**Rhodotorula toruloides RHTO_05406, WW/Rsp5/WWP domain containing protein**

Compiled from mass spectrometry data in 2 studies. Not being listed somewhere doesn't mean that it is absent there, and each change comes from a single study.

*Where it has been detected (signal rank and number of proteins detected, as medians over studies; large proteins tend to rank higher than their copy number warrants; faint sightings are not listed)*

cultured cells: no. 1200 of 2600 (2 studies, 980 to 1300)

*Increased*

Rhodotorula toruloides cells grown on xylose in batch bioreactors; 120 h stationary phase vs 48 h exponential phase: 1.6-fold (n=3)
Rhodotorula toruloides cells grown on xylose in batch bioreactors; 168 h late stationary phase vs 48 h exponential phase: 1.7-fold (n=3)